Glycine max LOC102668537 Methyltransferase

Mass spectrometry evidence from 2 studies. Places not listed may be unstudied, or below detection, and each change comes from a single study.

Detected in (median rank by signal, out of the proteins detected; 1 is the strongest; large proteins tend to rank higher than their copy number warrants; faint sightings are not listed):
* radicle [#1000 of 3100 (1 study)]
* root [#2200 of 5500 (1 study)]

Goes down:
* flooding (2 days) vs non-flooded, in wild type — roots including hypocotyl of 4-day-old soybean seedlings, cultivar Enrei — 1.7x (n=3)
* flooding (2 days) vs non-flooded, in mutant line — roots including hypocotyl of 4-day-old soybean seedlings, flooding-tolerant mutant line — 1.6x (n=3)